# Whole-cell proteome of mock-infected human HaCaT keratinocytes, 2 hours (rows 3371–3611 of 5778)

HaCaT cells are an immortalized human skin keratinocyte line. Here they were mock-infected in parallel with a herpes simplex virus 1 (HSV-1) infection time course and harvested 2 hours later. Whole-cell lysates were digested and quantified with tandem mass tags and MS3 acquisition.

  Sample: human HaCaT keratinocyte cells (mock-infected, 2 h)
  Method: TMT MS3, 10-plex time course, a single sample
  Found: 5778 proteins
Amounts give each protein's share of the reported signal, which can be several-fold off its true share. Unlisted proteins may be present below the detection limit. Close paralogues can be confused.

3371. AAK1, AP2-associated protein kinase 1 [Q2M2I8]; 58 ppm
3372. ABRAXAS2, BRISC complex subunit Abraxas 2 [Q15018]; 58 ppm
3373. SNX8, Sorting nexin-8 [Q9Y5X2]; 58 ppm
3374. MRPL28, Large ribosomal subunit protein bL28m [Q13084]; 58 ppm
3375. MED24, Mediator of RNA polymerase II transcription subunit 24 [O75448]; 58 ppm
3376. APRT, Adenine phosphoribosyltransferase [P07741]; 58 ppm
3377. LYRM7, Complex III assembly factor LYRM7 [Q5U5X0]; 58 ppm
3378. FECH, Ferrochelatase, mitochondrial [P22830]; 58 ppm
3379. HIRIP3, HIRA-interacting protein 3 [Q9BW71]; 58 ppm
3380. INTS11, Integrator complex subunit 11 [Q5TA45]; 58 ppm
3381. PPM1B, Protein phosphatase 1B [O75688]; 58 ppm
3382. RABAC1, Prenylated Rab acceptor protein 1 [Q9UI14]; 58 ppm
3383. ZNF609, Zinc finger protein 609 [O15014]; 58 ppm
3384. AAGAB, Alpha- and gamma-adaptin-binding protein p34 [Q6PD74]; 58 ppm
3385. NDUFB9, NADH dehydrogenase [ubiquinone] 1 beta subcomplex subunit 9 [Q9Y6M9]; 58 ppm
3386. RAB32, Ras-related protein Rab-32 [Q13637]; 58 ppm
3387. NDUFB5, NADH dehydrogenase [ubiquinone] 1 beta subcomplex subunit 5, mitochondrial [O43674]; 58 ppm
3388. GGH, Gamma-glutamyl hydrolase [Q92820]; 58 ppm
3389. ENY2, Transcription and mRNA export factor ENY2 [Q9NPA8]; 58 ppm
3390. CDK5RAP3, CDK5 regulatory subunit-associated protein 3 [Q96JB5]; 58 ppm
3391. MPHOSPH8, M-phase phosphoprotein 8 [Q99549]; 58 ppm
3392. LAMP2, Lysosome-associated membrane glycoprotein 2 [P13473]; 58 ppm
3393. SPCS3, Signal peptidase complex subunit 3 [P61009]; 58 ppm
3394. GMFB, Glia maturation factor beta [P60983]; 58 ppm
3395. MMTAG2, Multiple myeloma tumor-associated protein 2 [Q9BU76]; 58 ppm
3396. USP34, Ubiquitin carboxyl-terminal hydrolase 34 [Q70CQ2]; 58 ppm
3397. RAB22A, Ras-related protein Rab-22A [Q9UL26]; 58 ppm
3398. GLA, Alpha-galactosidase A [P06280]; 58 ppm
3399. IFT74, Intraflagellar transport protein 74 homolog [Q96LB3]; 58 ppm
3400. PRTFDC1, Phosphoribosyltransferase domain-containing protein 1 [Q9NRG1]; 58 ppm
3401. TRIM56, E3 ubiquitin-protein ligase TRIM56 [Q9BRZ2]; 58 ppm
3402. SMYD5, Protein-lysine N-trimethyltransferase SMYD5 [Q6GMV2]; 58 ppm
3403. SH3BGRL3, SH3 domain-binding glutamic acid-rich-like protein 3 [Q9H299]; 58 ppm
3404. HARS2, Histidine--tRNA ligase, mitochondrial [P49590]; 57 ppm
3405. AFF4, AF4/FMR2 family member 4 [Q9UHB7]; 57 ppm
3406. MACC1, Metastasis-associated in colon cancer protein 1 [Q6ZN28]; 57 ppm
3407. ITGB8, Integrin beta-8 [P26012]; 57 ppm
3408. TRAPPC12, Trafficking protein particle complex subunit 12 [Q8WVT3]; 57 ppm
3409. NSMCE3, Non-structural maintenance of chromosomes element 3 homolog [Q96MG7]; 57 ppm
3410. MTX1, Metaxin-1 [Q13505]; 57 ppm
3411. EGLN1, Egl nine homolog 1 [Q9GZT9]; 57 ppm
3412. RPF2, Ribosome production factor 2 homolog [Q9H7B2]; 57 ppm
3413. INPP5F, Phosphatidylinositide phosphatase SAC2 [Q9Y2H2]; 57 ppm
3414. POLR3D, DNA-directed RNA polymerase III subunit RPC4 [P05423]; 57 ppm
3415. MTRR, Methionine synthase reductase [Q9UBK8]; 57 ppm
3416. CASP4, Caspase-4 [P49662]; 57 ppm
3417. STK4, Serine/threonine-protein kinase 4 [Q13043]; 57 ppm
3418. PIGK, GPI-anchor transamidase [Q92643]; 57 ppm
3419. FER, Tyrosine-protein kinase Fer [P16591]; 57 ppm
3420. WDR74, WD repeat-containing protein 74 [Q6RFH5]; 57 ppm
3421. RAB27B, Ras-related protein Rab-27B [O00194]; 57 ppm
3422. DPF2, Zinc finger protein ubi-d4 [Q92785]; 57 ppm
3423. SMARCA2, SWI/SNF-related matrix-associated actin-dependent regulator of chromatin subfamily A member 2 [P51531]; 57 ppm
3424. NOC4L, Nucleolar complex protein 4 homolog [Q9BVI4]; 57 ppm
3425. SP100, Nuclear autoantigen Sp-100 [P23497]; 57 ppm
3426. GNA11, Guanine nucleotide-binding protein subunit alpha-11 [P29992]; 57 ppm
3427. SMAP2, Stromal membrane-associated protein 2 [Q8WU79]; 57 ppm
3428. MAP2K3, Dual specificity mitogen-activated protein kinase kinase 3 [P46734]; 57 ppm
3429. MTHFSD, Methenyltetrahydrofolate synthase domain-containing protein [Q2M296]; 57 ppm
3430. SYNJ2BP, Synaptojanin-2-binding protein [P57105]; 57 ppm
3431. RFX1, MHC class II regulatory factor RFX1 [P22670]; 57 ppm
3432. DAPK1, Death-associated protein kinase 1 [P53355]; 57 ppm
3433. TNRC6B, Trinucleotide repeat-containing gene 6B protein [Q9UPQ9]; 57 ppm
3434. TOM1L2, TOM1-like protein 2 [Q6ZVM7]; 56 ppm
3435. LRWD1, Leucine-rich repeat and WD repeat-containing protein 1 [Q9UFC0]; 56 ppm
3436. RPE, Ribulose-phosphate 3-epimerase [Q96AT9]; 56 ppm
3437. SHROOM3, Protein Shroom3 [Q8TF72]; 56 ppm
3438. DHRS1, Dehydrogenase/reductase SDR family member 1 [Q96LJ7]; 56 ppm
3439. DNAJC17, DnaJ homolog subfamily C member 17 [Q9NVM6]; 56 ppm
3440. RBM7, RNA-binding protein 7 [Q9Y580]; 56 ppm
3441. HEBP1, Heme-binding protein 1 [Q9NRV9]; 56 ppm
3442. ZFAND6, AN1-type zinc finger protein 6 [Q6FIF0]; 56 ppm
3443. TIMM8B, Mitochondrial import inner membrane translocase subunit Tim8 B [Q9Y5J9]; 56 ppm
3444. MRPL38, Large ribosomal subunit protein mL38 [Q96DV4]; 56 ppm
3445. CAAP1, Caspase activity and apoptosis inhibitor 1 [Q9H8G2]; 56 ppm
3446. LDLR, Low-density lipoprotein receptor [P01130]; 56 ppm
3447. PPP4R1, Serine/threonine-protein phosphatase 4 regulatory subunit 1 [Q8TF05]; 56 ppm
3448. VTI1A, Vesicle transport through interaction with t-SNAREs homolog 1A [Q96AJ9]; 56 ppm
3449. ECH1, Delta(3,5)-Delta(2,4)-dienoyl-CoA isomerase, mitochondrial [Q13011]; 56 ppm
3450. UCKL1, Uridine-cytidine kinase-like 1 [Q9NWZ5]; 56 ppm
3451. NUP188, Nucleoporin NUP188 [Q5SRE5]; 56 ppm
3452. TRIR, Telomerase RNA component interacting RNase [Q9BQ61]; 56 ppm
3453. MLH1, DNA mismatch repair protein Mlh1 [P40692]; 56 ppm
3454. COL12A1, Collagen alpha-1(XII) chain [Q99715]; 56 ppm
3455. WASL, Actin nucleation-promoting factor WASL [O00401]; 56 ppm
3456. HOOK2, Protein Hook homolog 2 [Q96ED9]; 56 ppm
3457. QTRT1, Queuine tRNA-ribosyltransferase catalytic subunit 1 [Q9BXR0]; 56 ppm
3458. NUP42, Nucleoporin NUP42 [O15504]; 56 ppm
3459. CHAF1A, Chromatin assembly factor 1 subunit A [Q13111]; 56 ppm
3460. NAA16, N-alpha-acetyltransferase 16, NatA auxiliary subunit [Q6N069]; 56 ppm
3461. CEBPB, CCAAT/enhancer-binding protein beta [P17676]; 56 ppm
3462. CTSZ, Cathepsin Z [Q9UBR2]; 56 ppm
3463. LRRC9, Leucine-rich repeat-containing protein 9 [Q6ZRR7]; 56 ppm
3464. PARP2, Poly [ADP-ribose] polymerase 2 [Q9UGN5]; 56 ppm
3465. RPS6KB1, Ribosomal protein S6 kinase beta-1 [P23443]; 56 ppm
3466. ERCC6, DNA excision repair protein ERCC-6 [Q03468]; 56 ppm
3467. GCDH, Glutaryl-CoA dehydrogenase, mitochondrial [Q92947]; 55 ppm
3468. ESRRA, Steroid hormone receptor ERR1 [P11474]; 55 ppm
3469. MAP3K20, Mitogen-activated protein kinase kinase kinase 20 [Q9NYL2]; 55 ppm
3470. ZNF217, Zinc finger protein 217 [O75362]; 55 ppm
3471. RLF, Zinc finger protein Rlf [Q13129]; 55 ppm
3472. BIN3, Bridging integrator 3 [Q9NQY0]; 55 ppm
3473. NUDCD2, NudC domain-containing protein 2 [Q8WVJ2]; 55 ppm
3474. TFAP2C, Transcription factor AP-2 gamma [Q92754]; 55 ppm
3475. PPP1R9B, Neurabin-2 [Q96SB3]; 55 ppm
3476. COQ3, Ubiquinone biosynthesis O-methyltransferase, mitochondrial [Q9NZJ6]; 55 ppm
3477. INTS14, Integrator complex subunit 14 [Q96SY0]; 55 ppm
3478. SCARB1, Scavenger receptor class B member 1 [Q8WTV0]; 55 ppm
3479. RNF181, E3 ubiquitin-protein ligase RNF181 [Q9P0P0]; 55 ppm
3480. SNTB2, Beta-2-syntrophin [Q13425]; 55 ppm
3481. MRPL30, Large ribosomal subunit protein uL30m [Q8TCC3]; 55 ppm
3482. CTU2, Cytoplasmic tRNA 2-thiolation protein 2 [Q2VPK5]; 55 ppm
3483. AKT2, RAC-beta serine/threonine-protein kinase [P31751]; 55 ppm
3484. TERF2, Telomeric repeat-binding factor 2 [Q15554]; 55 ppm
3485. RRAS2, Ras-related protein R-Ras2 [P62070]; 55 ppm
3486. TRIO, Triple functional domain protein [O75962]; 55 ppm
3487. KLHL7, Kelch-like protein 7 [Q8IXQ5]; 55 ppm
3488. COPE, Coatomer subunit epsilon [O14579]; 55 ppm
3489. DAPK3, Death-associated protein kinase 3 [O43293]; 55 ppm
3490. FGD4, FYVE, RhoGEF and PH domain-containing protein 4 [Q96M96]; 55 ppm
3491. FNDC3B, Fibronectin type III domain-containing protein 3B [Q53EP0]; 55 ppm
3492. OSBPL9, Oxysterol-binding protein-related protein 9 [Q96SU4]; 55 ppm
3493. PCCA, Propionyl-CoA carboxylase alpha chain, mitochondrial [P05165]; 55 ppm
3494. CYB5R3, NADH-cytochrome b5 reductase 3 [P00387]; 55 ppm
3495. ZNF346, Zinc finger protein 346 [Q9UL40]; 54 ppm
3496. FBXL18, F-box/LRR-repeat protein 18 [Q96ME1]; 54 ppm
3497. NIT1, Deaminated glutathione amidase [Q86X76]; 54 ppm
3498. GGA1, ADP-ribosylation factor-binding protein GGA1 [Q9UJY5]; 54 ppm
3499. LYPLAL1, Lysophospholipase-like protein 1 [Q5VWZ2]; 54 ppm
3500. POLR2J, DNA-directed RNA polymerase II subunit RPB11-a [P52435]; 54 ppm
3501. ARHGEF10, Rho guanine nucleotide exchange factor 10 [O15013]; 54 ppm
3502. EVI5, Ecotropic viral integration site 5 protein homolog [O60447]; 54 ppm
3503. PHC2, Polyhomeotic-like protein 2 [Q8IXK0]; 54 ppm
3504. UBL4A, Ubiquitin-like protein 4A [P11441]; 54 ppm
3505. ADCY10, Adenylate cyclase type 10 [Q96PN6]; 54 ppm
3506. EHHADH, Peroxisomal bifunctional enzyme [Q08426]; 54 ppm
3507. ENO2, Gamma-enolase [P09104]; 54 ppm
3508. SNAPC1, snRNA-activating protein complex subunit 1 [Q16533]; 54 ppm
3509. RASA2, Ras GTPase-activating protein 2 [Q15283]; 54 ppm
3510. MTMR12, Myotubularin-related protein 12 [Q9C0I1]; 54 ppm
3511. UGT8, 2-hydroxyacylsphingosine 1-beta-galactosyltransferase [Q16880]; 54 ppm
3512. DNAJC16, DnaJ homolog subfamily C member 16 [Q9Y2G8]; 54 ppm
3513. NDUFAF4, NADH dehydrogenase [ubiquinone] 1 alpha subcomplex assembly factor 4 [Q9P032]; 54 ppm
3514. CANT1, Soluble calcium-activated nucleotidase 1 [Q8WVQ1]; 54 ppm
3515. ASAP1, Arf-GAP with SH3 domain, ANK repeat and PH domain-containing protein 1 [Q9ULH1]; 54 ppm
3516. UPP1, Uridine phosphorylase 1 [Q16831]; 54 ppm
3517. NDUFA8, NADH dehydrogenase [ubiquinone] 1 alpha subcomplex subunit 8 [P51970]; 54 ppm
3518. ABAT, 4-aminobutyrate aminotransferase, mitochondrial [P80404]; 54 ppm
3519. NDRG1, Protein NDRG1 [Q92597]; 54 ppm
3520. KIDINS220, Kinase D-interacting substrate of 220 kDa [Q9ULH0]; 54 ppm
3521. MCUR1, Mitochondrial calcium uniporter regulator 1 [Q96AQ8]; 54 ppm
3522. TRAPPC9, Trafficking protein particle complex subunit 9 [Q96Q05]; 54 ppm
3523. TAOK1, Serine/threonine-protein kinase TAO1 [Q7L7X3]; 54 ppm
3524. IGFBP3, Insulin-like growth factor-binding protein 3 [P17936]; 54 ppm
3525. CNOT9, CCR4-NOT transcription complex subunit 9 [Q92600]; 54 ppm
3526. MOSPD2, Motile sperm domain-containing protein 2 [Q8NHP6]; 54 ppm
3527. ZNF106, Zinc finger protein 106 [Q9H2Y7]; 53 ppm
3528. EFNB1, Ephrin-B1 [P98172]; 53 ppm
3529. MCRS1, Microspherule protein 1 [Q96EZ8]; 53 ppm
3530. PDXDC1, Pyridoxal-dependent decarboxylase domain-containing protein 1 [Q6P996]; 53 ppm
3531. TOE1, Target of EGR1 protein 1 [Q96GM8]; 53 ppm
3532. PI4KA, Phosphatidylinositol 4-kinase alpha [P42356]; 53 ppm
3533. ZMYND11, Zinc finger MYND domain-containing protein 11 [Q15326]; 53 ppm
3534. FAM50A, Protein FAM50A [Q14320]; 53 ppm
3535. RIC8A, Chaperone Ric-8A [Q9NPQ8]; 53 ppm
3536. NRG1, Pro-neuregulin-1, membrane-bound isoform [Q02297]; 53 ppm
3537. NAF1, H/ACA ribonucleoprotein complex non-core subunit NAF1 [Q96HR8]; 53 ppm
3538. TAGLN, Transgelin [Q01995]; 53 ppm
3539. GABARAP, Gamma-aminobutyric acid receptor-associated protein [O95166]; 53 ppm
3540. CDC123, Translation initiation factor eIF2 assembly protein [O75794]; 53 ppm
3541. ALG13, UDP-N-acetylglucosamine transferase subunit ALG13 [Q9NP73]; 53 ppm
3542. CFAP36, Cilia- and flagella-associated protein 36 [Q96G28]; 53 ppm
3543. ZNF598, E3 ubiquitin-protein ligase ZNF598 [Q86UK7]; 53 ppm
3544. MAP3K4, Mitogen-activated protein kinase kinase kinase 4 [Q9Y6R4]; 53 ppm
3545. MRPL22, Large ribosomal subunit protein uL22m [Q9NWU5]; 53 ppm
3546. MARK1, Serine/threonine-protein kinase MARK1 [Q9P0L2]; 53 ppm
3547. BARD1, BRCA1-associated RING domain protein 1 [Q99728]; 53 ppm
3548. LYN, Tyrosine-protein kinase Lyn [P07948]; 53 ppm
3549. MAGT1, Dolichyl-diphosphooligosaccharide--protein glycosyltransferase subunit MAGT1 [Q9H0U3]; 53 ppm
3550. MAP1S, Microtubule-associated protein 1S [Q66K74]; 53 ppm
3551. LAMTOR1, Ragulator complex protein LAMTOR1 [Q6IAA8]; 53 ppm
3552. DTL, Denticleless protein homolog [Q9NZJ0]; 53 ppm
3553. NDUFS2, NADH dehydrogenase [ubiquinone] iron-sulfur protein 2, mitochondrial [O75306]; 53 ppm
3554. POLE4, DNA polymerase epsilon subunit 4 [Q9NR33]; 53 ppm
3555. RBBP9, Serine hydrolase RBBP9 [O75884]; 53 ppm
3556. DCTN5, Dynactin subunit 5 [Q9BTE1]; 53 ppm
3557. TRA2B, Transformer-2 protein homolog beta [P62995]; 53 ppm
3558. TARS3, Threonine--tRNA ligase 2, cytoplasmic [A2RTX5]; 53 ppm
3559. ZNF830, Zinc finger protein 830 [Q96NB3]; 52 ppm
3560. CLPTM1, Putative lipid scramblase CLPTM1 [O96005]; 52 ppm
3561. CREBBP, CREB-binding protein [Q92793]; 52 ppm
3562. BUD23, 18S rRNA (guanine-N(7))-methyltransferase [O43709]; 52 ppm
3563. TRIM5, Tripartite motif-containing protein 5 [Q9C035]; 52 ppm
3564. MRPL18, Large ribosomal subunit protein uL18m [Q9H0U6]; 52 ppm
3565. ABHD14B, Putative protein-lysine deacylase ABHD14B [Q96IU4]; 52 ppm
3566. TRIM27, Zinc finger protein RFP [P14373]; 52 ppm
3567. HS2ST1, Heparan sulfate 2-O-sulfotransferase 1 [Q7LGA3]; 52 ppm
3568. USP28, Ubiquitin carboxyl-terminal hydrolase 28 [Q96RU2]; 52 ppm
3569. ARPIN, Arpin [Q7Z6K5]; 52 ppm
3570. DPM1, Dolichol-phosphate mannosyltransferase subunit 1 [O60762]; 52 ppm
3571. TTC4, Tetratricopeptide repeat protein 4 [O95801]; 52 ppm
3572. UBE2K, Ubiquitin-conjugating enzyme E2 K [P61086]; 52 ppm
3573. PPP1R2, Protein phosphatase inhibitor 2 [P41236]; 52 ppm
3574. SRGAP2, SLIT-ROBO Rho GTPase-activating protein 2 [O75044]; 52 ppm
3575. LSM8, U6 snRNA-associated Sm-like protein LSm8 [O95777]; 52 ppm
3576. TSC22D1, TSC22 domain family protein 1 [Q15714]; 52 ppm
3577. FST, Follistatin [P19883]; 52 ppm
3578. EIF2B2, Translation initiation factor eIF2B subunit beta [P49770]; 52 ppm
3579. CHID1, Chitinase domain-containing protein 1 [Q9BWS9]; 52 ppm
3580. HPCAL1, Hippocalcin-like protein 1 [P37235]; 52 ppm
3581. HM13, Signal peptide peptidase [Q8TCT9]; 52 ppm
3582. USE1, Vesicle transport protein USE1 [Q9NZ43]; 52 ppm
3583. MT1L, Metallothionein-1L [Q93083]; 52 ppm
3584. SYF2, Pre-mRNA-splicing factor SYF2 [O95926]; 52 ppm
3585. ZNF318, Zinc finger protein 318 [Q5VUA4]; 52 ppm
3586. MRPL24, Large ribosomal subunit protein uL24m [Q96A35]; 52 ppm
3587. EPHB3, Ephrin type-B receptor 3 [P54753]; 52 ppm
3588. AP3B2, AP-3 complex subunit beta-2 [Q13367]; 52 ppm
3589. POLR1C, DNA-directed RNA polymerases I and III subunit RPAC1 [O15160]; 52 ppm
3590. MBOAT7, Membrane-bound acylglycerophosphatidylinositol O-acyltransferase MBOAT7 [Q96N66]; 52 ppm
3591. MICOS13, MICOS complex subunit MIC13 [Q5XKP0]; 52 ppm
3592. C12orf57, Protein C10 [Q99622]; 52 ppm
3593. GSK3A, Glycogen synthase kinase-3 alpha [P49840]; 52 ppm
3594. CCNT1, Cyclin-T1 [O60563]; 52 ppm
3595. EXOSC5, Exosome complex component RRP46 [Q9NQT4]; 52 ppm
3596. CKS1B, Cyclin-dependent kinases regulatory subunit 1 [P61024]; 52 ppm
3597. UBE2G1, Ubiquitin-conjugating enzyme E2 G1 [P62253]; 52 ppm
3598. KCTD3, BTB/POZ domain-containing protein KCTD3 [Q9Y597]; 51 ppm
3599. XPOT, Exportin-T [O43592]; 51 ppm
3600. PRR9, Proline-rich protein 9 [Q5T870]; 51 ppm
3601. NDUFB6, NADH dehydrogenase [ubiquinone] 1 beta subcomplex subunit 6 [O95139]; 51 ppm
3602. SURF1, Surfeit locus protein 1 [Q15526]; 51 ppm
3603. ZNF592, Zinc finger protein 592 [Q92610]; 51 ppm
3604. TPRN, Taperin [Q4KMQ1]; 51 ppm
3605. ARHGAP42, Rho GTPase-activating protein 42 [A6NI28]; 51 ppm
3606. CFAP298, Cilia- and flagella-associated protein 298 [P57076]; 51 ppm
3607. PUS7L, Pseudouridylate synthase PUS7L [Q9H0K6]; 51 ppm
3608. TIMM21, Mitochondrial import inner membrane translocase subunit Tim21 [Q9BVV7]; 51 ppm
3609. RHOT2, Mitochondrial Rho GTPase 2 [Q8IXI1]; 51 ppm
3610. SDC1, Syndecan-1 [P18827]; 51 ppm
3611. DNAH5, Dynein axonemal heavy chain 5 [Q8TE73]; 51 ppm